## CG6724 – Ribosome biogenesis protein WDR12 homolog, Drosophila melanogaster

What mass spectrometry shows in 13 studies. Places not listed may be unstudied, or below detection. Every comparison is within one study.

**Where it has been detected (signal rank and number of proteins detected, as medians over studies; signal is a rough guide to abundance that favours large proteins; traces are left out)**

* S2R+ cells | no. 1100 of 4200 (1 study)
* whole body | no. 1300 of 4900 (2 studies, 890 to 1700)
* preblastoderm embryo extract | no. 940 of 2500 (1 study)
* S2 cells | no. 810 of 1400 (1 study)
* prepupa | no. 1900 of 6900 (1 study)
* S2 cells (Drosophila melanogaster with Cricket paralysis virus) | no. 870 of 1400 (1 study)
* larva | no. 2200 of 5100 (2 studies, 1700 to 2700)
* midgut | no. 1600 of 2400 (1 study)

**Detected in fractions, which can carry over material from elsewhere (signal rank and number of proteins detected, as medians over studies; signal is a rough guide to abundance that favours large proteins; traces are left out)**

* L2-4 cells, chromatin | no. 420 of 3400 (1 study)
* ovarian somatic cells, chromatin | no. 190 of 690 (1 study)
* L2-4 cells, final pellet | no. 550 of 3300 (1 study)
* L2-4 cells, cytoplasm | no. 580 of 3300 (1 study)
* Kc167 cells, nucleus | no. 730 of 3600 (1 study)
* L2-4 cells, membranes | no. 940 of 3900 (1 study)
* L2-4 cells, soluble nuclear extract | no. 940 of 3800 (1 study)
* embryo, nucleus | no. 1000 of 3600 (1 study)

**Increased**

* P. entomophila infection (16 h) vs uninfected [dissected guts of adult female Drosophila melanogaster]: 1.8-fold (n=5)

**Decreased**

* POLγ exonuclease-deficient mtDNA mutator vs tamas wild-type control [fat body of third instar Drosophila melanogaster larvae]: 1.7-fold (n=4)